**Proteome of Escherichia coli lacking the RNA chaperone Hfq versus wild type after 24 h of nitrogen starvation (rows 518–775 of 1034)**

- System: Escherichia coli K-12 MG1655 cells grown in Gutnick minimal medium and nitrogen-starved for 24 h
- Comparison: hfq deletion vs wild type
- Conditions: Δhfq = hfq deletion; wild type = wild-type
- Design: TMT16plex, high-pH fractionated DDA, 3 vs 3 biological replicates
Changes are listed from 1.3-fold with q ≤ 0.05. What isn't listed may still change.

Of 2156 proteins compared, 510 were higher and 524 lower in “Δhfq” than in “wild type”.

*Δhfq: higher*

| Symbol | Fold |
| --- | --- |
| panF | 1.7x |
| ibpA | 1.7x |
| rcsB | 1.7x |
| ftsK | 1.7x |
| wzzB | 1.7x |
| yoaF | 1.7x |
| yfaY | 1.7x |
| yjcE | 1.7x |
| marR | 1.7x |
| uppP | 1.7x |
| avtA | 1.7x |
| yigB | 1.7x |
| napA | 1.7x |
| aphA | 1.7x |
| dapD | 1.7x |
| gntT | 1.7x |
| dppA | 1.7x |
| livK | 1.6x |
| mdoD | 1.6x |
| astC | 1.6x |
| gabD | 1.6x |
| pspA | 1.6x |
| acnB | 1.6x |
| ybhA | 1.6x |
| recB | 1.6x |
| edd | 1.6x |
| serC | 1.6x |
| fecA | 1.6x |
| thiM | 1.6x |
| yciW | 1.6x |
| nlpA | 1.6x |
| proB | 1.6x |
| glnQ | 1.6x |
| fkpB | 1.6x |
| ftsP | 1.6x |
| yegV | 1.6x |
| hisA | 1.6x |
| yqjH | 1.6x |
| sodB | 1.6x |
| modE | 1.6x |
| cysB | 1.6x |
| artJ | 1.6x |
| ahpF | 1.6x |
| yojI | 1.6x |
| tcyP | 1.6x |
| modF | 1.6x |
| yheS | 1.6x |
| rfbA | 1.6x |
| nanE | 1.6x |
| secY | 1.6x |
| asnB | 1.6x |
| asnS | 1.6x |
| yajC | 1.6x |
| yajG | 1.6x |
| dmsD | 1.6x |
| rstA | 1.6x |
| yhjC | 1.6x |
| tatD | 1.6x |
| tpx | 1.5x |
| hisQ | 1.5x |
| trmD | 1.5x |
| yggN | 1.5x |
| putP | 1.5x |
| mgsA | 1.5x |
| bamC | 1.5x |
| yeaD | 1.5x |
| greA | 1.5x |
| dnaA | 1.5x |
| lysO | 1.5x |
| dppD | 1.5x |
| lepA | 1.5x |
| glcB | 1.5x |
| yjbB | 1.5x |
| cobT | 1.5x |
| ucpA | 1.5x |
| glcG | 1.5x |
| ghrA | 1.5x |
| htpX | 1.5x |
| eutB | 1.5x |
| fumC | 1.5x |
| fepC | 1.5x |
| tolQ | 1.5x |
| smrB | 1.5x |
| nrdB | 1.5x |
| modA | 1.5x |
| dedA | 1.5x |
| dxs | 1.5x |
| hisS | 1.5x |
| argA | 1.5x |
| ndk | 1.5x |
| ynjE | 1.5x |
| bamB | 1.5x |
| acrD | 1.5x |
| uxaC | 1.5x |
| rbsD | 1.5x |
| xseB | 1.5x |
| yafK | 1.5x |
| hxpB | 1.5x |
| lpp | 1.5x |
| macA | 1.5x |
| fadL | 1.5x |
| yihD | 1.5x |
| waaS | 1.5x |
| nadB | 1.5x |
| waaL | 1.5x |
| relE | 1.5x |
| livM | 1.5x |
| lnt | 1.5x |
| elbB | 1.5x |
| rarA | 1.5x |
| bioD1 | 1.5x |
| wecC | 1.5x |
| bepA | 1.5x |
| alaC | 1.5x |
| murQ | 1.5x |
| rnpA | 1.5x |
| ebgR | 1.5x |
| yidQ | 1.5x |
| hisP | 1.5x |
| murB | 1.5x |
| tmk | 1.4x |
| lepB | 1.4x |
| ygiC | 1.4x |
| diaA | 1.4x |
| yfhG | 1.4x |
| pbpG | 1.4x |
| trmA | 1.4x |
| puuR | 1.4x |
| yghJ | 1.4x |

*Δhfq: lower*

| Gene name | Fold |
| --- | --- |
| uspG | 1.7x |
| nfi | 1.7x |
| ycfP | 1.7x |
| rpoN | 1.7x |
| ydcJ | 1.7x |
| yjgM | 1.7x |
| patD | 1.7x |
| yfgI | 1.7x |
| adhE | 1.7x |
| gloB | 1.7x |
| ushA | 1.7x |
| nudL | 1.7x |
| nuoE | 1.7x |
| mtlD | 1.7x |
| yafV | 1.7x |
| erpA | 1.7x |
| yfhM | 1.7x |
| rluA | 1.7x |
| lsrB | 1.7x |
| yicH | 1.7x |
| pstS | 1.7x |
| yccU | 1.7x |
| ybiO | 1.7x |
| yajI | 1.7x |
| yccX | 1.7x |
| sapD | 1.7x |
| baeS | 1.7x |
| ybhP | 1.7x |
| tesB | 1.7x |
| ygjR | 1.7x |
| rsfS | 1.7x |
| alkA | 1.6x |
| ihfB | 1.6x |
| fhlA | 1.6x |
| rimM | 1.6x |
| ugpQ | 1.6x |
| tktB | 1.6x |
| ptrB | 1.6x |
| erfK | 1.6x |
| narL | 1.6x |
| ypfH | 1.6x |
| yjbR | 1.6x |
| pfkB | 1.6x |
| rob | 1.6x |
| csrA | 1.6x |
| csrD | 1.6x |
| glgP | 1.6x |
| rssB | 1.6x |
| nemA | 1.6x |
| ybgI | 1.6x |
| rsd | 1.6x |
| rna | 1.6x |
| nuoB | 1.6x |
| miaB | 1.6x |
| cca | 1.6x |
| udp | 1.6x |
| malE | 1.6x |
| menC | 1.6x |
| rimI | 1.6x |
| dkgB | 1.6x |
| slt | 1.6x |
| coaE | 1.6x |
| nuoG | 1.6x |
| hldD | 1.6x |
| pqiC | 1.6x |
| kch | 1.6x |
| ydgA | 1.6x |
| frdB | 1.6x |
| rraA | 1.6x |
| narX | 1.6x |
| arsC | 1.6x |
| yiiQ | 1.5x |
| pdeD | 1.5x |
| nuoC | 1.5x |
| yfhH | 1.5x |
| nadR | 1.5x |
| yibQ | 1.5x |
| dgcQ | 1.5x |
| mdtB | 1.5x |
| pykF | 1.5x |
| ppsA | 1.5x |
| degQ | 1.5x |
| minE | 1.5x |
| pmbA | 1.5x |
| xerD | 1.5x |
| rbsR | 1.5x |
| betB | 1.5x |
| pabB | 1.5x |
| yphH | 1.5x |
| cpxR | 1.5x |
| phoA | 1.5x |
| fbaA | 1.5x |
| fumD | 1.5x |
| frsA | 1.5x |
| yghU | 1.5x |
| nuoF | 1.5x |
| ybcH | 1.5x |
| hslU | 1.5x |
| fldA | 1.5x |
| ftsH | 1.5x |
| moaB | 1.5x |
| sufA | 1.5x |
| yjjV | 1.5x |
| csdE | 1.5x |
| nuoH | 1.5x |
| darP | 1.5x |
| yobA | 1.5x |
| mgtA | 1.5x |
| rmf | 1.5x |
| tonB | 1.5x |
| nrdD | 1.5x |
| fadE | 1.5x |
| tyrR | 1.5x |
| rlmN | 1.5x |
| wecF | 1.5x |
| glcF | 1.5x |
| rpoD | 1.5x |
| yceB | 1.5x |
| glcD | 1.5x |
| yedJ | 1.5x |
| moaD | 1.5x |
| folA | 1.5x |
| mlaC | 1.5x |
| blc | 1.5x |
| iscU | 1.5x |
| gpmA | 1.5x |
| uvrB | 1.5x |
| ynjA | 1.5x |
| dacC | 1.5x |